Chaetomium thermophilum CTHT_0010180 (Protein phosphatase PP2A regulatory subunit B)

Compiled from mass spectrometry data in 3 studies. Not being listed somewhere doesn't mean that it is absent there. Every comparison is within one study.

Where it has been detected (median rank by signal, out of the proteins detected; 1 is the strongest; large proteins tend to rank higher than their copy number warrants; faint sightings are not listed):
• mycelium  #1000 of 3700 (1 study)
• cultured cells  #1200 of 5000 (1 study)

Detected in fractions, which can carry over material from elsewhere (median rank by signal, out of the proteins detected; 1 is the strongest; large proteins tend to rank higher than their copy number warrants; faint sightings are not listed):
• cultured cells, high-molecular-weight SEC fractions  #340 of 3000 (1 study)